== CHLRE_01g021251v5 (argininosuccinate lyase) in Chlamydomonas reinhardtii ==

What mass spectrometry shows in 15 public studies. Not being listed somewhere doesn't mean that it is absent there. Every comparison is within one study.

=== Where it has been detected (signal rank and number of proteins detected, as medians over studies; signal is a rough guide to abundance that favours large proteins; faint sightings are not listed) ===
- cultured cells	no. 560 of 2300 (13 studies, middle half 370 to 600)

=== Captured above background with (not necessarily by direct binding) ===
- HA-tagged uL5 pull-down (chloramphenicol) vs untagged control pull-down [anti-HA pull-downs from Chlamydomonas reinhardtii cells]: 11x (n=3)
- HA-tagged uS3 pull-down (chloramphenicol) vs wild-type untagged control pull-down [anti-HA pull-downs from Chlamydomonas reinhardtii cells]: quantified only in uS3 chloramphenicol (n=3)
- uL5c-HA pull-down vs untagged control, both at 25 °C [anti-HA pull-downs of plastid ribosomes (uL5c-HA) from Chlamydomonas reinhardtii CC-1690 cells vs anti-HA pull-downs from Chlamydomonas reinhardtii CC-1690 cells without HA-tagged protein]: 23x (n=3)